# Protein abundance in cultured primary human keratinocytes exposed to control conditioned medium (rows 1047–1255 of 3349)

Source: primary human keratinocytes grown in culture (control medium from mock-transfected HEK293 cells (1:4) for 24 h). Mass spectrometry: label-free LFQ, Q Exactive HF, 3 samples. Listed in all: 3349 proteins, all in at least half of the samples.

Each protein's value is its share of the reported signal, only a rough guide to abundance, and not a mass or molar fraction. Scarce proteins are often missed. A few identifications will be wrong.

1047. RPS13 – Small ribosomal subunit protein uS15; 0.017%
1048. PCNP – PEST proteolytic signal-containing nuclear protein; 0.017%
1049. AKR1B1 – Aldo-keto reductase family 1 member B1; 0.017%
1050. CAPZA2 – F-actin-capping protein subunit alpha-2; 0.017%
1051. CAPRIN1 – Caprin-1; 0.017%
1052. PARP1 – Poly [ADP-ribose] polymerase 1; 0.017%
1053. POLDIP3 – Polymerase delta-interacting protein 3; 0.016%
1054. PITPNA – Phosphatidylinositol transfer protein alpha isoform; 0.016%
1055. RPL36 – Large ribosomal subunit protein eL36; 0.016%
1056. TIMM8A – Mitochondrial import inner membrane translocase subunit Tim8 A; 0.016%
1057. GCC1 – GRIP and coiled-coil domain-containing protein 1; 0.016%
1058. NDUFS1 – NADH-ubiquinone oxidoreductase 75 kDa subunit, mitochondrial; 0.016%
1059. PFKFB2 – 6-phosphofructo-2-kinase/fructose-2,6-bisphosphatase 2; 0.016%
1060. COPS6 – COP9 signalosome complex subunit 6; 0.016%
1061. ARL8A – ADP-ribosylation factor-like protein 8A; 0.016%
1062. AP1B1 – AP-1 complex subunit beta-1; 0.016%
1063. SNRNP70 – U1 small nuclear ribonucleoprotein 70 kDa; 0.016%
1064. TRAPPC3 – Trafficking protein particle complex subunit 3; 0.016%
1065. STK24 – Serine/threonine-protein kinase 24; 0.016%
1066. RANGAP1 – Ran GTPase-activating protein 1; 0.016%
1067. KDSR – 3-ketodihydrosphingosine reductase; 0.016%
1068. LARS1 – Leucine--tRNA ligase, cytoplasmic; 0.016%
1069. ABHD14B – Putative protein-lysine deacylase ABHD14B; 0.016%
1070. HDLBP – Vigilin; 0.016%
1071. NAA15 – N-alpha-acetyltransferase 15, NatA auxiliary subunit; 0.016%
1072. DDX5 – Probable ATP-dependent RNA helicase DDX5; 0.016%
1073. UBE2I – SUMO-conjugating enzyme UBC9; 0.016%
1074. GNAQ – Guanine nucleotide-binding protein G(q) subunit alpha; 0.016%
1075. RRBP1 – Ribosome-binding protein 1; 0.016%
1076. NIPSNAP1 – Protein NipSnap homolog 1; 0.016%
1077. SMS – Spermine synthase; 0.016%
1078. QDPR – Dihydropteridine reductase; 0.016%
1079. PFDN6 – Prefoldin subunit 6; 0.016%
1080. AKR1C1 – Aldo-keto reductase family 1 member C1; 0.016%
1081. DHRS7 – Dehydrogenase/reductase SDR family member 7; 0.016%
1082. RBP1 – Retinol-binding protein 1; 0.016%
1083. PGLS – 6-phosphogluconolactonase; 0.016%
1084. PPIL1 – Peptidyl-prolyl cis-trans isomerase-like 1; 0.016%
1085. SLC16A1 – Monocarboxylate transporter 1; 0.016%
1086. LAMTOR5 – Ragulator complex protein LAMTOR5; 0.016%
1087. GNS – N-acetylglucosamine-6-sulfatase; 0.016%
1088. CTNND1 – Catenin delta-1; 0.016%
1089. ABI1 – Abl interactor 1; 0.016%
1090. TMPO – Lamina-associated polypeptide 2, isoforms beta/gamma; 0.016%
1091. NDUFS2 – NADH dehydrogenase [ubiquinone] iron-sulfur protein 2, mitochondrial; 0.016%
1092. FARSA – Phenylalanine--tRNA ligase alpha subunit; 0.016%
1093. CTBP1 – C-terminal-binding protein 1; 0.016%
1094. MAP4K5/MAP4K3 – Mitogen-activated protein kinase kinase kinase kinase 5; 0.016%
1095. SLK – STE20-like serine/threonine-protein kinase; 0.016%
1096. PRMT5 – Protein arginine N-methyltransferase 5; 0.016%
1097. RPL36AL – Ribosomal protein eL42-like; 0.016%
1098. EML2 – Echinoderm microtubule-associated protein-like 2; 0.016%
1099. FAU – Ubiquitin-like FUBI-ribosomal protein eS30 fusion protein; 0.016%
1100. SH3GL1 – Endophilin-A2; 0.016%
1101. EIF4A2 – Eukaryotic initiation factor 4A-II; 0.016%
1102. COX17 – Cytochrome c oxidase copper chaperone; 0.016%
1103. PPP3R1 – Calcineurin subunit B type 1; 0.016%
1104. DNAJC5 – DnaJ homolog subfamily C member 5; 0.016%
1105. TMEM41B – Transmembrane protein 41B; 0.015%
1106. NDUFS3 – NADH dehydrogenase [ubiquinone] iron-sulfur protein 3, mitochondrial; 0.015%
1107. M6PR – Cation-dependent mannose-6-phosphate receptor; 0.015%
1108. SORD – Sorbitol dehydrogenase; 0.015%
1109. GPS1 – COP9 signalosome complex subunit 1; 0.015%
1110. MEAK7 – MTOR-associated protein MEAK7; 0.015%
1111. TM9SF3 – Transmembrane 9 superfamily member 3; 0.015%
1112. PAFAH1B3 – Platelet-activating factor acetylhydrolase IB subunit alpha1; 0.015%
1113. ATP2C1 – Calcium-transporting ATPase type 2C member 1; 0.015%
1114. NDUFA8 – NADH dehydrogenase [ubiquinone] 1 alpha subcomplex subunit 8; 0.015%
1115. PITRM1 – Presequence protease, mitochondrial; 0.015%
1116. CDA – Cytidine deaminase; 0.015%
1117. CNBP – CCHC-type zinc finger nucleic acid binding protein; 0.015%
1118. H0YC42 – Tumor protein D52; 0.015%
1119. ACAA1 – 3-ketoacyl-CoA thiolase, peroxisomal; 0.015%
1120. LARP1 – La-related protein 1; 0.015%
1121. LARP4B – La-related protein 4B; 0.015%
1122. RER1 – Protein RER1; 0.015%
1123. DCTN2 – Dynactin subunit 2; 0.015%
1124. IARS2 – Isoleucine--tRNA ligase, mitochondrial; 0.015%
1125. MVD – Diphosphomevalonate decarboxylase; 0.015%
1126. IL1A – Interleukin-1 alpha; 0.015%
1127. NUCB1 – Nucleobindin-1; 0.015%
1128. QARS1 – Glutamine--tRNA ligase; 0.015%
1129. HMGB2 – High mobility group protein B2; 0.015%
1130. NAA10 – N-alpha-acetyltransferase 10; 0.015%
1131. SMAP – Small acidic protein; 0.015%
1132. ERLIN2 – Erlin-2; 0.015%
1133. FUS – RNA-binding protein FUS; 0.015%
1134. HEBP2 – Heme-binding protein 2; 0.015%
1135. RHEB – GTP-binding protein Rheb; 0.015%
1136. NDUFA4 – Cytochrome c oxidase subunit NDUFA4; 0.015%
1137. TOMM20 – Mitochondrial import receptor subunit TOM20 homolog; 0.015%
1138. SEC31A – Protein transport protein Sec31A; 0.015%
1139. ACADVL – Very long-chain specific acyl-CoA dehydrogenase, mitochondrial; 0.015%
1140. TTLL12 – Tubulin--tyrosine ligase-like protein 12; 0.015%
1141. RBBP7 – Histone-binding protein RBBP7; 0.015%
1142. PMPCB – Mitochondrial-processing peptidase subunit beta; 0.015%
1143. TIPRL – TIP41-like protein; 0.015%
1144. PYCR1 – Pyrroline-5-carboxylate reductase 1, mitochondrial; 0.015%
1145. UBAP2L – Ubiquitin-associated protein 2-like; 0.015%
1146. NOP56 – Nucleolar protein 56; 0.015%
1147. RPL31 – Large ribosomal subunit protein eL31; 0.015%
1148. FEN1 – Flap endonuclease 1; 0.015%
1149. COA3 – Cytochrome c oxidase assembly factor 3 homolog, mitochondrial; 0.015%
1150. ABCD3 – ATP-binding cassette sub-family D member 3; 0.015%
1151. USP5 – Ubiquitin carboxyl-terminal hydrolase 5; 0.015%
1152. NANS – N-acetylneuraminate-9-phosphate synthase; 0.015%
1153. GIPC1 – PDZ domain-containing protein GIPC1; 0.015%
1154. PGM2 – Phosphopentomutase; 0.015%
1155. TFRC – Transferrin receptor protein 1; 0.015%
1156. DHRS1 – Dehydrogenase/reductase SDR family member 1; 0.015%
1157. P4HA1 – Prolyl 4-hydroxylase subunit alpha-1; 0.015%
1158. PRNP – Major prion protein; 0.015%
1159. MTX2 – Metaxin-2; 0.015%
1160. FKBP9 – Peptidyl-prolyl cis-trans isomerase FKBP9; 0.015%
1161. DDX6 – Probable ATP-dependent RNA helicase DDX6; 0.015%
1162. GOT1 – Aspartate aminotransferase, cytoplasmic; 0.015%
1163. ATP6V1F – V-type proton ATPase subunit F; 0.014%
1164. LSM6 – U6 snRNA-associated Sm-like protein LSm6; 0.014%
1165. ALDH4A1 – Delta-1-pyrroline-5-carboxylate dehydrogenase, mitochondrial; 0.014%
1166. GNAI3 – Guanine nucleotide-binding protein G(i) subunit alpha-3; 0.014%
1167. AP3B1 – AP-3 complex subunit beta-1; 0.014%
1168. NDUFA7 – NADH dehydrogenase [ubiquinone] 1 alpha subcomplex subunit 7; 0.014%
1169. SNRPC – U1 small nuclear ribonucleoprotein C; 0.014%
1170. EIF1/EIF1B – Eukaryotic translation initiation factor 1; 0.014%
1171. TRMT112 – Multifunctional methyltransferase subunit TRM112-like protein; 0.014%
1172. TIMM13 – Mitochondrial import inner membrane translocase subunit Tim13; 0.014%
1173. NAA50 – N-alpha-acetyltransferase 50; 0.014%
1174. HRAS – GTPase HRas; 0.014%
1175. DNM2 – Dynamin-2; 0.014%
1176. AK4 – Adenylate kinase 4, mitochondrial; 0.014%
1177. COPS3 – COP9 signalosome complex subunit 3; 0.014%
1178. NOP58 – Nucleolar protein 58; 0.014%
1179. ALDH2 – Aldehyde dehydrogenase, mitochondrial; 0.014%
1180. CELF1 – CUGBP Elav-like family member 1; 0.014%
1181. LAMTOR1 – Ragulator complex protein LAMTOR1; 0.014%
1182. SCAMP2 – Secretory carrier-associated membrane protein 2; 0.014%
1183. FAM162A – Protein FAM162A; 0.014%
1184. NIPSNAP3A – Protein NipSnap homolog 3A; 0.014%
1185. FUBP3 – Far upstream element-binding protein 3; 0.014%
1186. PDLIM4 – PDZ and LIM domain protein 4; 0.014%
1187. SGTA – Small glutamine-rich tetratricopeptide repeat-containing protein alpha; 0.014%
1188. UQCRQ – Cytochrome b-c1 complex subunit 8; 0.014%
1189. PHPT1 – 14 kDa phosphohistidine phosphatase; 0.014%
1190. HMGB3 – High mobility group protein B3; 0.014%
1191. F11R – Junctional adhesion molecule A; 0.014%
1192. KGD4 – Alpha-ketoglutarate dehydrogenase component 4; 0.014%
1193. NAPA – Alpha-soluble NSF attachment protein; 0.014%
1194. CRTAP – Cartilage-associated protein; 0.014%
1195. CNN3 – Calponin-3; 0.014%
1196. SNRPB2 – U2 small nuclear ribonucleoprotein B''; 0.014%
1197. NIT2 – Omega-amidase NIT2; 0.014%
1198. CPSF6 – Cleavage and polyadenylation specificity factor subunit 6; 0.014%
1199. NCLN – BOS complex subunit NCLN; 0.014%
1200. GFPT1 – Glutamine--fructose-6-phosphate aminotransferase [isomerizing] 1; 0.014%
1201. IDH3B – Isocitrate dehydrogenase [NAD] subunit beta, mitochondrial; 0.014%
1202. TOMM22 – Mitochondrial import receptor subunit TOM22 homolog; 0.014%
1203. EIF5B – Eukaryotic translation initiation factor 5B; 0.014%
1204. EHD4 – EH domain-containing protein 4; 0.014%
1205. ACTR1B – Beta-centractin; 0.014%
1206. HACD2 – Very-long-chain (3R)-3-hydroxyacyl-CoA dehydratase 2; 0.014%
1207. CAV2 – Caveolin-2; 0.014%
1208. ACADM – Medium-chain specific acyl-CoA dehydrogenase, mitochondrial; 0.014%
1209. LRRC47 – Leucine-rich repeat-containing protein 47; 0.014%
1210. WDFY1 – WD repeat and FYVE domain-containing protein 1; 0.014%
1211. DDX3X – ATP-dependent RNA helicase DDX3X; 0.014%
1212. HSBP1 – Heat shock factor-binding protein 1; 0.014%
1213. AHNAK2 – Protein AHNAK2; 0.014%
1214. PYCARD – Apoptosis-associated speck-like protein containing a CARD; 0.014%
1215. SDHB – Succinate dehydrogenase [ubiquinone] iron-sulfur subunit, mitochondrial; 0.014%
1216. TXNDC12 – Thioredoxin domain-containing protein 12; 0.014%
1217. AP2A2 – AP-2 complex subunit alpha-2; 0.014%
1218. CMPK1 – UMP-CMP kinase; 0.014%
1219. RTCB – RNA-splicing ligase RtcB homolog; 0.014%
1220. PIP4K2C – Phosphatidylinositol 5-phosphate 4-kinase type-2 gamma; 0.014%
1221. RELA – Transcription factor p65; 0.014%
1222. OCIAD1 – OCIA domain-containing protein 1; 0.014%
1223. PMM2 – Phosphomannomutase 2; 0.014%
1224. RCC1 – Regulator of chromosome condensation; 0.013%
1225. IGF2BP2 – Insulin-like growth factor 2 mRNA-binding protein 2; 0.013%
1226. RO60 – RNA-binding protein RO60; 0.013%
1227. ME2 – NAD-dependent malic enzyme, mitochondrial; 0.013%
1228. OSBP – Oxysterol-binding protein 1; 0.013%
1229. ECH1 – Delta(3,5)-Delta(2,4)-dienoyl-CoA isomerase, mitochondrial; 0.013%
1230. DDB1 – DNA damage-binding protein 1; 0.013%
1231. ARL1 – ADP-ribosylation factor-like protein 1; 0.013%
1232. SDF2L1 – Stromal cell-derived factor 2-like protein 1; 0.013%
1233. RPS6KA1 – Ribosomal protein S6 kinase alpha-1; 0.013%
1234. IGF2R – Cation-independent mannose-6-phosphate receptor; 0.013%
1235. BLVRA – Biliverdin reductase A; 0.013%
1236. YIPF3 – Protein YIPF3; 0.013%
1237. MAT2B – Methionine adenosyltransferase 2 subunit beta; 0.013%
1238. BZW2 – eIF5-mimic protein 1; 0.013%
1239. PSMD5 – 26S proteasome non-ATPase regulatory subunit 5; 0.013%
1240. GET3 – ATPase GET3; 0.013%
1241. DDX1 – ATP-dependent RNA helicase DDX1; 0.013%
1242. AIFM1 – Apoptosis-inducing factor 1, mitochondrial; 0.013%
1243. NMD3 – 60S ribosomal export protein NMD3; 0.013%
1244. SEPTIN8 – Septin-8; 0.013%
1245. NIPSNAP2 – Protein NipSnap homolog 2; 0.013%
1246. CSNK2A1/CSNK2A3 – Casein kinase II subunit alpha; 0.013%
1247. DNAJC3 – DnaJ homolog subfamily C member 3; 0.013%
1248. NUDT5 – ADP-sugar pyrophosphatase; 0.013%
1249. ROCK1 – Rho-associated protein kinase 1; 0.013%
1250. MICAL3 – [F-actin]-monooxygenase MICAL3; 0.013%
1251. SCFD1 – Sec1 family domain-containing protein 1; 0.013%
1252. UBE2M – NEDD8-conjugating enzyme Ubc12; 0.013%
1253. NUCB2 – Nucleobindin-2; 0.013%
1254. GATD3 – Glutamine amidotransferase-like class 1 domain-containing protein 3, mitochondrial; 0.013%
1255. SCRN1 – Secernin-1; 0.013%